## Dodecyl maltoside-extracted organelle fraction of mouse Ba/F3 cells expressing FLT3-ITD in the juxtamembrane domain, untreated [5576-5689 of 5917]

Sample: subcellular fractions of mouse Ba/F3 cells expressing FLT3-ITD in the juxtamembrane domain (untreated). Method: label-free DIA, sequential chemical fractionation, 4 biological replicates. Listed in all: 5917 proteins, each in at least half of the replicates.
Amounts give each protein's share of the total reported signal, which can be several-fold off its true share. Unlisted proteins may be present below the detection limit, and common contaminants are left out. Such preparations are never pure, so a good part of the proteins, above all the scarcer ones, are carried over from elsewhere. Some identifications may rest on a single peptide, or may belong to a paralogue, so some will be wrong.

• Osbpl10 (Oxysterol-binding protein-related protein 10) [1.7 ppm, known location: cytoplasm and cytoskeleton]
• Ppp1r13l (RelA-associated inhibitor) [1.7 ppm, detected in 2 of 4, known location: cytoplasm and nucleus]
• Slc1a7 (Excitatory amino acid transporter 5) [1.7 ppm, detected in 2 of 4, known location: photoreceptor inner segment membrane and synaptic cell membrane]
• Ap5m1 (AP-5 complex subunit mu-1) [1.7 ppm, detected in 2 of 4, known location: cytoplasm and cytosol]
• Nrip1 (Nuclear receptor-interacting protein 1) [1.7 ppm, detected in 3 of 4, known location: nucleus]
• Suds3 (Sin3 histone deacetylase corepressor complex component SDS3) [1.6 ppm, detected in 2 of 4, known location: nucleus]
• Repin1 (DNA-binding protein REPIN1) [1.6 ppm, detected in 2 of 4, known location: nucleus and cytoplasm]
• Zc3h7a [1.6 ppm, detected in 2 of 4]
• Dolk (Dolichol kinase) [1.6 ppm, detected in 3 of 4, known location: endoplasmic reticulum]
• Arhgef7 (Rho guanine nucleotide exchange factor 7) [1.6 ppm, known location: cell junction and focal adhesion]
• Kif20a (Kinesin-like protein KIF20A) [1.6 ppm, detected in 2 of 4, known location: Golgi and cytoplasm]
• Mau2 (MAU2 chromatid cohesion factor homolog) [1.6 ppm, detected in 2 of 4, known location: nucleus and nucleoplasm]
• Ssna1 (Microtubule nucleation factor SSNA1) [1.6 ppm, detected in 2 of 4, known location: nucleus and cytoplasm]
• Ireb2 (Iron-responsive element-binding protein 2) [1.6 ppm, detected in 3 of 4, known location: cytoplasm]
• Pus10 (tRNA pseudouridine synthase Pus10) [1.6 ppm, detected in 2 of 4, known location: nucleus and cytoplasm]
• Nfatc3 (Nuclear factor of activated T-cells, cytoplasmic 3) [1.6 ppm, detected in 2 of 4, known location: cytoplasm and nucleus]
• Aldoc (Fructose-bisphosphate aldolase C) [1.6 ppm, detected in 2 of 4]
• Arhgap10 (Rho GTPase-activating protein 10) [1.6 ppm, detected in 2 of 4, known location: cytoplasm and perinuclear region]
• Mr1 (Major histocompatibility complex class I-related protein 1) [1.6 ppm, known location: cell membrane and endoplasmic reticulum]
• Gon4l (GON-4-like protein) [1.6 ppm, detected in 2 of 4, known location: nucleus]
• Kdm5a (Lysine-specific demethylase 5A) [1.6 ppm, detected in 2 of 4, known location: nucleus and nucleolus]
• Myd88 (Myeloid differentiation primary response protein MyD88) [1.6 ppm, detected in 2 of 4, known location: cytoplasm and nucleus]
• Kif1c (Kinesin-like protein KIF1C) [1.6 ppm, detected in 3 of 4, known location: cytoplasm and cytoskeleton]
• Pip4k2b (Phosphatidylinositol 5-phosphate 4-kinase type-2 beta) [1.6 ppm, detected in 2 of 4, known location: endoplasmic reticulum and cell membrane]
• Ubac1 (Ubiquitin-associated domain-containing protein 1) [1.6 ppm, detected in 2 of 4, known location: cytoplasm]
• Znf771 (Zinc finger protein 771) [1.6 ppm, detected in 3 of 4, known location: nucleus]
• Tgfbrap1 (Transforming growth factor-beta receptor-associated protein 1) [1.6 ppm, detected in 2 of 4, known location: cytoplasm and early endosome]
• Knl1 (Outer kinetochore KNL1 complex subunit KNL1) [1.6 ppm, detected in 3 of 4, known location: nucleus and chromosome]
• Tsen15 (tRNA-splicing endonuclease subunit Sen15) [1.6 ppm, detected in 2 of 4, known location: nucleus and nucleolus]
• Bptf [1.6 ppm, detected in 2 of 4]
• Ccdc28a [1.6 ppm, detected in 3 of 4]
• Cbx4 (E3 SUMO-protein ligase CBX4) [1.6 ppm, detected in 2 of 4, known location: nucleus]
• Sinhcaf (SIN3-HDAC complex-associated factor) [1.6 ppm, detected in 2 of 4, known location: nucleus]
• Gabpb2 (GA-binding protein subunit beta-2) [1.6 ppm, detected in 2 of 4, known location: nucleus]
• Meaf6 (Chromatin modification-related protein MEAF6) [1.6 ppm, detected in 2 of 4, known location: nucleus and nucleolus]
• Trim16 (Tripartite motif-containing protein 16) [1.6 ppm, detected in 2 of 4, known location: cytoplasm]
• Cxcr4 (C-X-C chemokine receptor type 4) [1.6 ppm, detected in 3 of 4, known location: cell membrane and cell junction]
• Topbp1 (DNA topoisomerase 2-binding protein 1) [1.5 ppm, detected in 3 of 4, known location: nucleus and chromosome]
• Pcf11 (Pre-mRNA cleavage complex 2 protein Pcf11) [1.5 ppm, detected in 2 of 4, known location: nucleus]
• Dhx34 (Probable ATP-dependent RNA helicase DHX34) [1.5 ppm, detected in 2 of 4]
• Npat (Protein NPAT) [1.5 ppm, detected in 2 of 4, known location: nucleus]
• Taf9 (Transcription initiation factor TFIID subunit 9) [1.5 ppm, detected in 2 of 4, known location: nucleus]
• Rabggtb (Geranylgeranyl transferase type-2 subunit beta) [1.5 ppm, detected in 2 of 4]
• Gabpb1 (GA-binding protein subunit beta-1) [1.5 ppm, detected in 2 of 4, known location: nucleus]
• Rasgrp2 (RAS guanyl-releasing protein 2) [1.5 ppm, detected in 2 of 4, known location: cytoplasm and cytosol]
• Zfp384 [1.5 ppm, detected in 2 of 4]
• Tsen2 (tRNA-splicing endonuclease subunit Sen2) [1.5 ppm, detected in 2 of 4, known location: nucleus and nucleolus]
• Gga3 (ADP-ribosylation factor-binding protein GGA3) [1.5 ppm, detected in 2 of 4, known location: Golgi and endosome membrane]
• Nfatc1 (Nuclear factor of activated T-cells, cytoplasmic 1) [1.5 ppm, detected in 2 of 4, known location: cytoplasm and nucleus]
• Espl1 (Separin) [1.5 ppm, detected in 2 of 4, known location: cytoplasm and nucleus]
• Prune1 (Exopolyphosphatase PRUNE1) [1.5 ppm, detected in 2 of 4, known location: cytoplasm and nucleus]
• Rnf40 (E3 ubiquitin-protein ligase BRE1B) [1.5 ppm, detected in 2 of 4, known location: nucleus]
• Slc48a1 (Heme transporter HRG1) [1.5 ppm, known location: endosome membrane and lysosome]
• Foxp1 (Forkhead box protein P1) [1.5 ppm, detected in 3 of 4, known location: nucleus]
• Mospd3 (Motile sperm domain-containing protein 3) [1.5 ppm, detected in 3 of 4, known location: membrane]
• Zeb1 (Zinc finger E-box-binding homeobox 1) [1.5 ppm, detected in 2 of 4, known location: nucleus]
• Vps37c (Vacuolar protein sorting-associated protein 37C) [1.5 ppm, detected in 2 of 4, known location: late endosome membrane]
• Ubr5 (E3 ubiquitin-protein ligase UBR5) [1.5 ppm, detected in 2 of 4, known location: nucleus and cytoplasm]
• Nfe2l1 (Endoplasmic reticulum membrane sensor NFE2L1) [1.5 ppm, detected in 2 of 4, known location: endoplasmic reticulum and nucleus]
• Cdca7l (Cell division cycle-associated 7-like protein) [1.5 ppm, detected in 2 of 4, known location: cytoplasm and nucleus]
• Hmbs (Porphobilinogen deaminase) [1.4 ppm, detected in 2 of 4, known location: cytoplasm and cytosol]
• Peak1 (Inactive tyrosine-protein kinase PEAK1) [1.4 ppm, detected in 3 of 4, known location: cytoplasm and cytoskeleton]
• Brap (BRCA1-associated protein) [1.4 ppm, detected in 2 of 4, known location: cytoplasm]
• Taf2 (Transcription initiation factor TFIID subunit 2) [1.4 ppm, detected in 2 of 4, known location: nucleus]
• Tkfc (Triokinase/FMN cyclase) [1.4 ppm, detected in 2 of 4]
• Shprh (E3 ubiquitin-protein ligase SHPRH) [1.4 ppm, detected in 2 of 4]
• Brpf1 (Peregrin) [1.4 ppm, detected in 2 of 4, known location: nucleus and chromosome]
• Rfx1 (MHC class II regulatory factor RFX1) [1.4 ppm, detected in 2 of 4, known location: nucleus]
• Ckap2l (Cytoskeleton-associated protein 2-like) [1.4 ppm, known location: cytoplasm and cytoskeleton]
• Tnip1 (TNFAIP3-interacting protein 1) [1.4 ppm, detected in 2 of 4, known location: cytoplasm and nucleus]
• Lyz2 (Lysozyme C-2) [1.4 ppm, detected in 2 of 4, known location: secreted]
• Erich1 [1.4 ppm, detected in 3 of 4]
• Kifc1 (Kinesin-like protein KIFC1) [1.4 ppm, detected in 2 of 4, known location: nucleus and cytoplasm]
• Gne (Bifunctional UDP-N-acetylglucosamine 2-epimerase/N-acetylmannosamine kinase) [1.4 ppm, detected in 3 of 4, known location: cytoplasm and cytosol]
• Kmt2d (Histone-lysine N-methyltransferase 2D) [1.4 ppm, detected in 2 of 4, known location: nucleus]
• Pphln1 (Periphilin-1) [1.4 ppm, detected in 2 of 4, known location: nucleus and cytoplasm]
• Pms1 [1.4 ppm, detected in 2 of 4]
• Slc37a2 (Glucose-6-phosphate exchanger SLC37A2) [1.4 ppm, detected in 2 of 4, known location: endoplasmic reticulum]
• Tgs1 (Trimethylguanosine synthase) [1.4 ppm, detected in 2 of 4, known location: cytoplasm and nucleus]
• Abhd14b (Putative protein-lysine deacylase ABHD14B) [1.4 ppm, detected in 2 of 4, known location: cytoplasm and nucleus]
• Taf5l (TAF5-like RNA polymerase II p300/CBP-associated factor-associated factor 65 kDa subunit 5L) [1.4 ppm, detected in 3 of 4, known location: nucleus]
• Pfkfb3 [1.4 ppm, detected in 2 of 4]
• Foxj3 (Forkhead box protein J3) [1.4 ppm, detected in 2 of 4, known location: nucleus]
• Cebpb (CCAAT/enhancer-binding protein beta) [1.3 ppm, detected in 2 of 4, known location: nucleus and cytoplasm]
• Med17 (Mediator of RNA polymerase II transcription subunit 17) [1.3 ppm, detected in 2 of 4, known location: nucleus]
• Cdk5rap2 (CDK5 regulatory subunit-associated protein 2) [1.3 ppm, detected in 2 of 4, known location: cytoplasm and cytoskeleton]
• Wrnip1 (ATPase WRNIP1) [1.3 ppm, detected in 2 of 4, known location: nucleus and cytoplasm]
• Ap4s1 (AP-4 complex subunit sigma-1) [1.3 ppm, known location: Golgi]
• Brd9 (Bromodomain-containing protein 9) [1.3 ppm, detected in 2 of 4, known location: nucleus]
• Zer1 (Protein zer-1 homolog) [1.3 ppm, detected in 2 of 4]
• Mllt10 (Protein AF-10) [1.3 ppm, detected in 2 of 4, known location: nucleus]
• Ocrl (Inositol polyphosphate 5-phosphatase OCRL) [1.3 ppm, detected in 2 of 4, known location: cytoplasmic vesicle and phagosome membrane]
• Zmym3 (Zinc finger MYM-type protein 3) [1.3 ppm, detected in 2 of 4, known location: nucleus]
• Rfxap (Regulatory factor X-associated protein) [1.3 ppm, detected in 2 of 4, known location: nucleus]
• Pkp1 (Plakophilin-1) [1.3 ppm, detected in 2 of 4, known location: nucleus and cytoplasm]
• Trim58 (E3 ubiquitin-protein ligase TRIM58) [1.3 ppm, detected in 3 of 4]
• Tpm2 (Tropomyosin beta chain) [1.3 ppm, detected in 2 of 4, known location: cytoplasm and cytoskeleton]
• Rictor (Rapamycin-insensitive companion of mTOR) [1.3 ppm, detected in 3 of 4, known location: cell membrane and endoplasmic reticulum]
• Rhoh (Rho-related GTP-binding protein RhoH) [1.3 ppm, detected in 2 of 4, known location: cytoplasm and cell membrane]
• Slc17a9 (Voltage-gated purine nucleotide uniporter SLC17A9) [1.3 ppm, detected in 3 of 4, known location: cytoplasmic vesicle and secretory vesicle]
• Fig4 (Polyphosphoinositide phosphatase) [1.3 ppm, detected in 2 of 4, known location: endosome membrane]
• Map3k7 (Mitogen-activated protein kinase kinase kinase 7) [1.3 ppm, detected in 2 of 4, known location: cytoplasm and cell membrane]
• Myb (Transcriptional activator Myb) [1.3 ppm, detected in 2 of 4, known location: nucleus]
• Arid1b (AT-rich interactive domain-containing protein 1B) [1.3 ppm, detected in 2 of 4, known location: nucleus]
• Cdc27 (Cell division cycle protein 27 homolog) [1.3 ppm, detected in 3 of 4, known location: nucleus and cytoplasm]
• Ahdc1 (Transcription factor Gibbin) [1.3 ppm, detected in 2 of 4, known location: nucleus and chromosome]
• Rxrb (Retinoic acid receptor RXR-beta) [1.3 ppm, detected in 2 of 4, known location: nucleus and cytoplasm]
• Znf281 (Zinc finger protein 281) [1.3 ppm, detected in 3 of 4, known location: nucleus]
• Pcif1 (mRNA (2'-O-methyladenosine-N(6)-)-methyltransferase) [1.3 ppm, detected in 2 of 4, known location: nucleus]
• Nbn (Nibrin) [1.3 ppm, detected in 2 of 4, known location: nucleus and chromosome]
• Kctd10 (BTB/POZ domain-containing adapter for CUL3-mediated RhoA degradation protein 3) [1.2 ppm, detected in 2 of 4, known location: nucleus]
• Katna1 (Katanin p60 ATPase-containing subunit A1) [1.2 ppm, detected in 2 of 4, known location: cytoplasm and midbody]
• Mmaa (Methylmalonic aciduria type A homolog, mitochondrial) [1.2 ppm, detected in 3 of 4, known location: mitochondrion and cytoplasm]
• Ercc3 (General transcription and DNA repair factor IIH helicase/translocase subunit XPB) [1.2 ppm, detected in 3 of 4, known location: nucleus]